## BMP 16:1_16:1

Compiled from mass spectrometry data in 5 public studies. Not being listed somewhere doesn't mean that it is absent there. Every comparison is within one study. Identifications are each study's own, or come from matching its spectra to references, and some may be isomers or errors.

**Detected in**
• iPSC-derived microglia (Homo sapiens)	2 studies
• HEK293 cells (Homo sapiens)	1 study
• brain (Mus musculus)	1 study
• microglia (Mus musculus)	1 study
• cortex (Mus musculus)	1 study

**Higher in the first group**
• Atp13a2 knockout vs wild type — brain tissue of mice — 3.3-fold (n=23)